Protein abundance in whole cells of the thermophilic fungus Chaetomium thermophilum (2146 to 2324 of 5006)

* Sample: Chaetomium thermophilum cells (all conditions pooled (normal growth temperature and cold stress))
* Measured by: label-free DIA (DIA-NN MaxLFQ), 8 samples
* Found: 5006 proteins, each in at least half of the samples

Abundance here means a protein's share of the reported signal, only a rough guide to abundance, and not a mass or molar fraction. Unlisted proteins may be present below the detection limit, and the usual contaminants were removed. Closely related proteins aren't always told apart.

{"gene": "CTHT_0022200", "protein": "DMAP1-binding domain-containing protein", "amount (ppm)": 46, "seen in": "8/8"}
{"gene": "CTHT_0002640", "protein": "Uncharacterized protein", "amount (ppm)": 46, "seen in": "8/8"}
{"gene": "CTHT_0023200", "protein": "non-specific serine/threonine protein kinase", "amount (ppm)": 45, "seen in": "8/8"}
{"gene": "CTHT_0069290", "protein": "Uncharacterized protein", "amount (ppm)": 45, "seen in": "8/8"}
{"gene": "CTHT_0039350", "protein": "CTLH domain-containing protein", "amount (ppm)": 45, "seen in": "8/8"}
{"gene": "CTHT_0030060", "protein": "chitin synthase", "amount (ppm)": 45, "seen in": "8/8"}
{"gene": "CTHT_0061320", "protein": "asparaginase", "amount (ppm)": 45, "seen in": "8/8"}
{"gene": "CTHT_0042850", "protein": "Trafficking protein particle complex subunit 11 domain-containing protein", "amount (ppm)": 45, "seen in": "8/8"}
{"gene": "CTHT_0011030", "protein": "Putative longevity-assurance protein", "amount (ppm)": 45, "seen in": "8/8"}
{"gene": "CTHT_0059600", "protein": "Dolichyl-phosphate-mannose--protein mannosyltransferase", "amount (ppm)": 45, "seen in": "8/8"}
{"gene": "CTHT_0014900", "protein": "Putative oxysterol-binding protein", "amount (ppm)": 45, "seen in": "8/8"}
{"gene": "CTHT_0014610", "protein": "Raptor N-terminal CASPase-like domain-containing protein", "amount (ppm)": 45, "seen in": "8/8"}
{"gene": "CTHT_0049450", "protein": "Uncharacterized protein", "amount (ppm)": 45, "seen in": "7/8"}
{"gene": "CTHT_0036840", "protein": "Uncharacterized protein", "amount (ppm)": 45, "seen in": "8/8"}
{"gene": "CTHT_0036780", "protein": "HTH CENPB-type domain-containing protein", "amount (ppm)": 45, "seen in": "8/8"}
{"gene": "CTHT_0024610", "protein": "Thioredoxin domain-containing protein", "amount (ppm)": 45, "seen in": "8/8"}
{"gene": "CTHT_0041360", "protein": "Putative 20S pre-rRNA protein", "amount (ppm)": 45, "seen in": "8/8"}
{"gene": "CTHT_0002240", "protein": "Glucoamylase", "amount (ppm)": 45, "seen in": "8/8"}
{"gene": "CTHT_0052250", "protein": "Uncharacterized protein", "amount (ppm)": 45, "seen in": "8/8"}
{"gene": "CTHT_0053430", "protein": "Lipocalin-like domain-containing protein", "amount (ppm)": 45, "seen in": "8/8"}
{"gene": "CTHT_0001260", "protein": "RNA polymerase II transcription factor B 73 kDa subunit-like protein", "amount (ppm)": 45, "seen in": "8/8"}
{"gene": "CTHT_0045020", "protein": "acetyl-CoA C-acyltransferase", "amount (ppm)": 45, "seen in": "8/8"}
{"gene": "CTHT_0056830", "protein": "Uncharacterized protein", "amount (ppm)": 45, "seen in": "8/8"}
{"gene": "CTHT_0061240", "protein": "Periodic tryptophan protein 2-like protein", "amount (ppm)": 45, "seen in": "8/8"}
{"gene": "CTHT_0007310", "protein": "non-specific serine/threonine protein kinase", "amount (ppm)": 45, "seen in": "8/8"}
{"gene": "CTHT_0035050", "protein": "Putative asparagine protein", "amount (ppm)": 45, "seen in": "8/8"}
{"gene": "CTHT_0068350", "protein": "O-acyltransferase", "amount (ppm)": 45, "seen in": "8/8"}
{"gene": "CTHT_0036500", "protein": "Putative aminotransferase class I and II family protein", "amount (ppm)": 45, "seen in": "8/8"}
{"gene": "CTHT_0022620", "protein": "Nuclear cap-binding protein subunit 2", "amount (ppm)": 45, "seen in": "8/8"}
{"gene": "CTHT_0059390", "protein": "VPS37 C-terminal domain-containing protein", "amount (ppm)": 45, "seen in": "8/8"}
{"gene": "CTHT_0042090", "protein": "Uncharacterized protein", "amount (ppm)": 45, "seen in": "8/8"}
{"gene": "CTHT_0052830", "protein": "Putative sequence-specific DNA binding protein", "amount (ppm)": 45, "seen in": "8/8"}
{"gene": "CTHT_0067800", "protein": "CID domain-containing protein", "amount (ppm)": 44, "seen in": "8/8"}
{"gene": "CTHT_0072470", "protein": "Alpha-1,2-mannosyltransferase-like protein", "amount (ppm)": 44, "seen in": "8/8"}
{"gene": "CTHT_0045510", "protein": "DNA-directed RNA polymerase subunit beta", "amount (ppm)": 44, "seen in": "8/8"}
{"gene": "CTHT_0049240", "protein": "NADH dehydrogenase [ubiquinone] 1 alpha subcomplex subunit 13", "amount (ppm)": 44, "seen in": "8/8"}
{"gene": "CTHT_0033000", "protein": "Structural maintenance of chromosomes protein", "amount (ppm)": 44, "seen in": "8/8"}
{"gene": "CTHT_0002070", "protein": "Methyltransferase-like protein", "amount (ppm)": 44, "seen in": "8/8"}
{"gene": "CTHT_0050630", "protein": "AP-1 complex subunit mu-1-like protein", "amount (ppm)": 44, "seen in": "8/8"}
{"gene": "CTHT_0063510", "protein": "NADH-ubiquinone oxidoreductase-like protein", "amount (ppm)": 44, "seen in": "8/8"}
{"gene": "CTHT_0059210", "protein": "amidase", "amount (ppm)": 44, "seen in": "8/8"}
{"gene": "CTHT_0026620", "protein": "Phosphatase 2C-like protein", "amount (ppm)": 44, "seen in": "8/8"}
{"gene": "CTHT_0019760", "protein": "Uncharacterized protein", "amount (ppm)": 44, "seen in": "8/8"}
{"gene": "CTHT_0054760", "protein": "non-specific serine/threonine protein kinase", "amount (ppm)": 44, "seen in": "8/8"}
{"gene": "CTHT_0068390", "protein": "ATP-dependent Clp protease proteolytic subunit", "amount (ppm)": 44, "seen in": "8/8"}
{"gene": "ELYS", "protein": "Protein ELYS", "amount (ppm)": 44, "seen in": "8/8"}
{"gene": "CTHT_0050220", "protein": "Oxidoreductase-like protein", "amount (ppm)": 44, "seen in": "8/8"}
{"gene": "CTHT_0061470", "protein": "DNA-directed DNA polymerase", "amount (ppm)": 44, "seen in": "8/8"}
{"gene": "CTHT_0070010", "protein": "Fatty acid hydroxylase domain-containing protein", "amount (ppm)": 44, "seen in": "8/8"}
{"gene": "CTHT_0004250", "protein": "Nudix hydrolase domain-containing protein", "amount (ppm)": 44, "seen in": "8/8"}
{"gene": "CTHT_0065570", "protein": "Methylenetetrahydrofolate reductase-like protein", "amount (ppm)": 44, "seen in": "8/8"}
{"gene": "CTHT_0020180", "protein": "G-patch domain-containing protein", "amount (ppm)": 44, "seen in": "8/8"}
{"gene": "CTHT_0058200", "protein": "tRNA-dihydrouridine(47) synthase [NAD(P)(+)]", "amount (ppm)": 44, "seen in": "8/8"}
{"gene": "NUP82", "protein": "Nucleoporin NUP82", "amount (ppm)": 44, "seen in": "8/8"}
{"gene": "CTHT_0039080", "protein": "ADF-H domain-containing protein", "amount (ppm)": 44, "seen in": "8/8"}
{"gene": "CTHT_0043670", "protein": "Delta(24)-sterol reductase", "amount (ppm)": 44, "seen in": "8/8"}
{"gene": "CTHT_m000140", "protein": "Ribosomal protein S3", "amount (ppm)": 44, "seen in": "8/8"}
{"gene": "CTHT_0057130", "protein": "Threonylcarbamoyl-AMP synthase", "amount (ppm)": 44, "seen in": "8/8"}
{"gene": "CTHT_0035840", "protein": "BHLH domain-containing protein", "amount (ppm)": 43, "seen in": "8/8"}
{"gene": "CTHT_0067700", "protein": "ABC1 atypical kinase-like domain-containing protein", "amount (ppm)": 43, "seen in": "8/8"}
{"gene": "CTHT_0019950", "protein": "OsmC-like protein", "amount (ppm)": 43, "seen in": "8/8"}
{"gene": "CTHT_0050900", "protein": "CCHC-type domain-containing protein", "amount (ppm)": 43, "seen in": "8/8"}
{"gene": "CTHT_0067740", "protein": "N(6)-L-threonylcarbamoyladenine synthase", "amount (ppm)": 43, "seen in": "8/8"}
{"gene": "CTHT_0061660", "protein": "Mso1 N-terminal domain-containing protein", "amount (ppm)": 43, "seen in": "8/8"}
{"gene": "CTHT_0058880", "protein": "Mannose-P-dolichol utilization defect 1 protein homolog", "amount (ppm)": 43, "seen in": "8/8"}
{"gene": "CTHT_0054430", "protein": "RNA helicase", "amount (ppm)": 43, "seen in": "8/8"}
{"gene": "CTHT_0031990", "protein": "DNA-directed RNA polymerase III subunit", "amount (ppm)": 43, "seen in": "8/8"}
{"gene": "CTHT_0013260", "protein": "Uncharacterized protein", "amount (ppm)": 43, "seen in": "8/8"}
{"gene": "CTHT_0017840", "protein": "Enoyl reductase (ER) domain-containing protein", "amount (ppm)": 43, "seen in": "8/8"}
{"gene": "CTHT_0066890", "protein": "DUF218 domain-containing protein", "amount (ppm)": 43, "seen in": "8/8"}
{"gene": "CTHT_0035460", "protein": "1,3-beta-glucanosyltransferase", "amount (ppm)": 43, "seen in": "8/8"}
{"gene": "CTHT_0034270", "protein": "AP complex subunit sigma", "amount (ppm)": 43, "seen in": "8/8"}
{"gene": "CTHT_0022570", "protein": "NCT transcriptional regulatory complex subunit A", "amount (ppm)": 43, "seen in": "8/8"}
{"gene": "CTHT_0063870", "protein": "U3 small nucleolar RNA-associated protein 15 C-terminal domain-containing protein", "amount (ppm)": 43, "seen in": "8/8"}
{"gene": "CTHT_0060280", "protein": "DUF1750-domain-containing protein", "amount (ppm)": 43, "seen in": "8/8"}
{"gene": "CTHT_0058160", "protein": "BTB domain-containing protein", "amount (ppm)": 43, "seen in": "8/8"}
{"gene": "CTHT_0070670", "protein": "Protein kinase domain-containing protein", "amount (ppm)": 43, "seen in": "8/8"}
{"gene": "CTHT_0012080", "protein": "Transmembrane protein", "amount (ppm)": 43, "seen in": "8/8"}
{"gene": "CTHT_0033440", "protein": "Uncharacterized protein", "amount (ppm)": 43, "seen in": "8/8"}
{"gene": "CTHT_0062830", "protein": "Btz domain-containing protein", "amount (ppm)": 43, "seen in": "8/8"}
{"gene": "CTHT_0072210", "protein": "Small ribosomal subunit protein bS6m", "amount (ppm)": 43, "seen in": "8/8"}
{"gene": "CTHT_0034090", "protein": "Exocyst complex protein EXO70", "amount (ppm)": 43, "seen in": "8/8"}
{"gene": "CTHT_0067520", "protein": "RNA helicase", "amount (ppm)": 43, "seen in": "8/8"}
{"gene": "CTHT_0025120", "protein": "Ubiquinol-cytochrome c chaperone domain-containing protein", "amount (ppm)": 43, "seen in": "8/8"}
{"gene": "CTHT_0042890", "protein": "NAD-dependent histone deacetylase-like protein", "amount (ppm)": 42, "seen in": "8/8"}
{"gene": "CTHT_0028150", "protein": "Cytokinesis protein sepa-like protein", "amount (ppm)": 42, "seen in": "8/8"}
{"gene": "CTHT_0026170", "protein": "HMG box domain-containing protein", "amount (ppm)": 42, "seen in": "8/8"}
{"gene": "CTHT_0071690", "protein": "Uncharacterized protein", "amount (ppm)": 42, "seen in": "8/8"}
{"gene": "CTHT_0045280", "protein": "Ring finger-like protein", "amount (ppm)": 42, "seen in": "8/8"}
{"gene": "COQ3", "protein": "Ubiquinone biosynthesis O-methyltransferase, mitochondrial", "amount (ppm)": 42, "seen in": "8/8"}
{"gene": "CTHT_0006750", "protein": "Chromatin modification-related protein", "amount (ppm)": 42, "seen in": "8/8"}
{"gene": "CTHT_0042940", "protein": "Ribonuclease H2 subunit B", "amount (ppm)": 42, "seen in": "8/8"}
{"gene": "CTHT_0062810", "protein": "RNA-binding protein rnp24-like protein", "amount (ppm)": 42, "seen in": "8/8"}
{"gene": "CTHT_0062990", "protein": "MYND-type domain-containing protein", "amount (ppm)": 42, "seen in": "8/8"}
{"gene": "CTHT_0013090", "protein": "CHCH domain-containing protein", "amount (ppm)": 42, "seen in": "8/8"}
{"gene": "CTHT_0055010", "protein": "Transcription initiation factor tfiid-like protein", "amount (ppm)": 42, "seen in": "8/8"}
{"gene": "CTHT_0039110", "protein": "Mitogen-activated protein kinase", "amount (ppm)": 42, "seen in": "8/8"}
{"gene": "CTHT_0054280", "protein": "Large ribosomal subunit protein mL53", "amount (ppm)": 42, "seen in": "8/8"}
{"gene": "CTHT_0020790", "protein": "tRNA (adenine(58)-N(1))-methyltransferase non-catalytic subunit TRM6", "amount (ppm)": 42, "seen in": "8/8"}
{"gene": "CTHT_0000680", "protein": "K Homology domain-containing protein", "amount (ppm)": 42, "seen in": "8/8"}
{"gene": "CTHT_0064270", "protein": "Mediator of RNA polymerase II transcription subunit 7", "amount (ppm)": 42, "seen in": "8/8"}
{"gene": "CTHT_0000970", "protein": "UBZ4-type domain-containing protein", "amount (ppm)": 41, "seen in": "8/8"}
{"gene": "CTHT_0051550", "protein": "Uncharacterized protein", "amount (ppm)": 41, "seen in": "8/8"}
{"gene": "CTHT_0046160", "protein": "D-aminoacyl-tRNA deacylase", "amount (ppm)": 41, "seen in": "8/8"}
{"gene": "CTHT_0047760", "protein": "Putative WD repeat protein", "amount (ppm)": 41, "seen in": "8/8"}
{"gene": "CTHT_0044410", "protein": "JmjC domain-containing protein", "amount (ppm)": 41, "seen in": "8/8"}
{"gene": "CTHT_0001620", "protein": "MINDY deubiquitinase domain-containing protein", "amount (ppm)": 41, "seen in": "8/8"}
{"gene": "CTHT_0011730", "protein": "Uncharacterized protein", "amount (ppm)": 41, "seen in": "8/8"}
{"gene": "CTHT_0068240", "protein": "Branchpoint-bridging protein", "amount (ppm)": 41, "seen in": "8/8"}
{"gene": "CTHT_0041170", "protein": "Putative specific RNA polymerase II transcription factor", "amount (ppm)": 41, "seen in": "8/8"}
{"gene": "CTHT_0053100", "protein": "Mitochondrial intermediate peptidase", "amount (ppm)": 41, "seen in": "8/8"}
{"gene": "CTHT_0023280", "protein": "Pumilio homology domain family member 3", "amount (ppm)": 41, "seen in": "8/8"}
{"gene": "CTHT_0043070", "protein": "Uncharacterized protein", "amount (ppm)": 41, "seen in": "8/8"}
{"gene": "CTHT_0070910", "protein": "Putative GTPase-activating protein", "amount (ppm)": 41, "seen in": "8/8"}
{"gene": "CTHT_0013910", "protein": "Methyltransferase-like protein", "amount (ppm)": 41, "seen in": "8/8"}
{"gene": "CTHT_0038780", "protein": "Carbon catabolite repressor", "amount (ppm)": 41, "seen in": "8/8"}
{"gene": "CTHT_0011300", "protein": "Endoplasmic reticulum junction formation protein lunapark", "amount (ppm)": 41, "seen in": "8/8"}
{"gene": "CTHT_0022270", "protein": "RNA helicase", "amount (ppm)": 41, "seen in": "8/8"}
{"gene": "CTHT_0039400", "protein": "Ribosome biogenesis protein RLP24", "amount (ppm)": 41, "seen in": "8/8"}
{"gene": "CTHT_0031280", "protein": "Large ribosomal subunit protein mL40", "amount (ppm)": 41, "seen in": "8/8"}
{"gene": "CTHT_0025800", "protein": "poly(A)-specific ribonuclease", "amount (ppm)": 41, "seen in": "8/8"}
{"gene": "CTHT_0056570", "protein": "Threonine aldolase-like protein", "amount (ppm)": 41, "seen in": "8/8"}
{"gene": "CTHT_0070200", "protein": "DUF4484 domain-containing protein", "amount (ppm)": 41, "seen in": "8/8"}
{"gene": "CTHT_0012930", "protein": "D-lactate dehydrogenase (cytochrome)", "amount (ppm)": 40, "seen in": "8/8"}
{"gene": "CTHT_0018520", "protein": "vesicle-fusing ATPase", "amount (ppm)": 40, "seen in": "8/8"}
{"gene": "CTHT_0026980", "protein": "Glutamate--tRNA ligase, mitochondrial", "amount (ppm)": 40, "seen in": "8/8"}
{"gene": "CTHT_0062120", "protein": "Aromatic amino acid aminotransferase-like protein", "amount (ppm)": 40, "seen in": "8/8"}
{"gene": "CTHT_0041820", "protein": "Cyclin-dependent kinase 1", "amount (ppm)": 40, "seen in": "8/8"}
{"gene": "CTHT_0017400", "protein": "Grh/CP2 DB domain-containing protein", "amount (ppm)": 40, "seen in": "8/8"}
{"gene": "CTHT_0033650", "protein": "Exocyst complex component SEC5", "amount (ppm)": 40, "seen in": "8/8"}
{"gene": "CTHT_0033180", "protein": "Cell division control protein 73 C-terminal domain-containing protein", "amount (ppm)": 40, "seen in": "8/8"}
{"gene": "COQ7", "protein": "5-demethoxyubiquinone hydroxylase, mitochondrial", "amount (ppm)": 40, "seen in": "8/8"}
{"gene": "CTHT_0007890", "protein": "sphinganine-1-phosphate aldolase", "amount (ppm)": 40, "seen in": "8/8"}
{"gene": "CTHT_0070460", "protein": "Mediator complex subunit 15 KIX domain-containing protein", "amount (ppm)": 40, "seen in": "8/8"}
{"gene": "CTHT_0052000", "protein": "R3H domain-containing protein", "amount (ppm)": 40, "seen in": "8/8"}
{"gene": "CTHT_0000120", "protein": "Putative FAD binding protein", "amount (ppm)": 40, "seen in": "8/8"}
{"gene": "CTHT_0062910", "protein": "Eliminates the production of nonsense-containing-like protein", "amount (ppm)": 40, "seen in": "8/8"}
{"gene": "CTHT_0033600", "protein": "GTPase-activating protein for-like protein", "amount (ppm)": 40, "seen in": "8/8"}
{"gene": "CTHT_0046320", "protein": "Complex ATPase-like protein", "amount (ppm)": 40, "seen in": "8/8"}
{"gene": "CTHT_0028890", "protein": "ubiquitinyl hydrolase 1", "amount (ppm)": 40, "seen in": "8/8"}
{"gene": "CTHT_0059230", "protein": "mRNA 3'-end-processing protein", "amount (ppm)": 40, "seen in": "8/8"}
{"gene": "CTHT_0006840", "protein": "CAP-Gly domain-containing protein", "amount (ppm)": 40, "seen in": "8/8"}
{"gene": "CTHT_0000080", "protein": "Protein kinase domain-containing protein", "amount (ppm)": 40, "seen in": "8/8"}
{"gene": "CTHT_0010700", "protein": "NIPSNAP domain-containing protein", "amount (ppm)": 40, "seen in": "8/8"}
{"gene": "CTHT_0038260", "protein": "Small nuclear ribonucleoprotein E", "amount (ppm)": 40, "seen in": "8/8"}
{"gene": "CTHT_0057470", "protein": "Putative polyadenylation factor", "amount (ppm)": 40, "seen in": "8/8"}
{"gene": "MTR3", "protein": "Exosome complex component MTR3", "amount (ppm)": 40, "seen in": "8/8"}
{"gene": "CTHT_0012380", "protein": "Putative ferrous iron binding protein", "amount (ppm)": 40, "seen in": "8/8"}
{"gene": "CTHT_0063740", "protein": "Uncharacterized protein", "amount (ppm)": 40, "seen in": "8/8"}
{"gene": "CTHT_0073800", "protein": "Putative recessive suppressor of secretory protein", "amount (ppm)": 40, "seen in": "8/8"}
{"gene": "CTHT_0021480", "protein": "Serine/threonine-protein kinase RIO1", "amount (ppm)": 40, "seen in": "8/8"}
{"gene": "CTHT_0024480", "protein": "Mitochondrial import inner membrane translocase subunit tim23", "amount (ppm)": 40, "seen in": "8/8"}
{"gene": "CTHT_0029640", "protein": "Arylalkylamine N-acetyltransferase-like protein", "amount (ppm)": 40, "seen in": "8/8"}
{"gene": "CTHT_0027590", "protein": "Histone demethylase (H3-trimethyl-K4 specific)-like protein", "amount (ppm)": 40, "seen in": "8/8"}
{"gene": "CTHT_0043690", "protein": "Peroxisomal membrane protein PEX14", "amount (ppm)": 40, "seen in": "8/8"}
{"gene": "CTHT_0005880", "protein": "Uncharacterized protein", "amount (ppm)": 39, "seen in": "8/8"}
{"gene": "CTHT_0008290", "protein": "Putative vea protein", "amount (ppm)": 39, "seen in": "8/8"}
{"gene": "CTHT_0024690", "protein": "Phospholipid-transporting ATPase", "amount (ppm)": 39, "seen in": "8/8"}
{"gene": "CTHT_0051360", "protein": "Geranylgeranyl pyrophosphate synthetase (GGPP synthetase)-like protein", "amount (ppm)": 39, "seen in": "8/8"}
{"gene": "CTHT_0012770", "protein": "non-specific serine/threonine protein kinase", "amount (ppm)": 39, "seen in": "8/8"}
{"gene": "CTHT_0062250", "protein": "Putative exosome 3'->5 protein", "amount (ppm)": 39, "seen in": "8/8"}
{"gene": "CTHT_0043970", "protein": "Arrestin C-terminal-like domain-containing protein", "amount (ppm)": 39, "seen in": "8/8"}
{"gene": "CTHT_0026760", "protein": "Probable vacuolar protein sorting-associated protein 16 homolog", "amount (ppm)": 39, "seen in": "8/8"}
{"gene": "CTHT_0002370", "protein": "Vacuolar protein sorting-associated protein 29", "amount (ppm)": 39, "seen in": "8/8"}
{"gene": "NOG1", "protein": "Nucleolar GTP-binding protein 1", "amount (ppm)": 39, "seen in": "8/8"}
{"gene": "CTHT_0003320", "protein": "Uncharacterized protein", "amount (ppm)": 39, "seen in": "8/8"}
{"gene": "CTHT_0014560", "protein": "PARP-type domain-containing protein", "amount (ppm)": 39, "seen in": "8/8"}
{"gene": "CTHT_0004950", "protein": "CNH domain-containing protein", "amount (ppm)": 39, "seen in": "8/8"}
{"gene": "CTHT_0030030", "protein": "Endodeoxyribonuclease-like protein", "amount (ppm)": 39, "seen in": "8/8"}
{"gene": "CTHT_0060970", "protein": "RNA helicase", "amount (ppm)": 39, "seen in": "8/8"}
{"gene": "CTHT_0003370", "protein": "CCAAT-binding factor domain-containing protein", "amount (ppm)": 39, "seen in": "8/8"}
{"gene": "CTHT_0023370", "protein": "PHD-type domain-containing protein", "amount (ppm)": 39, "seen in": "8/8"}
{"gene": "CTHT_0071490", "protein": "Uncharacterized protein", "amount (ppm)": 39, "seen in": "8/8"}
{"gene": "CTHT_0008270", "protein": "Glutamate synthase [NADH]", "amount (ppm)": 39, "seen in": "8/8"}
{"gene": "CTHT_0001740", "protein": "Queuosine 5'-phosphate N-glycosylase/hydrolase", "amount (ppm)": 39, "seen in": "8/8"}
{"gene": "CTHT_0003250", "protein": "Translation machinery-associated protein 22", "amount (ppm)": 39, "seen in": "8/8"}
{"gene": "CTHT_0016020", "protein": "Putative calcineurin-binding protein", "amount (ppm)": 39, "seen in": "8/8"}
{"gene": "CTHT_0038800", "protein": "Bromo domain-containing protein", "amount (ppm)": 39, "seen in": "8/8"}
{"gene": "RPR8", "protein": "25S rRNA (adenine-N(1))-methyltransferase", "amount (ppm)": 39, "seen in": "8/8"}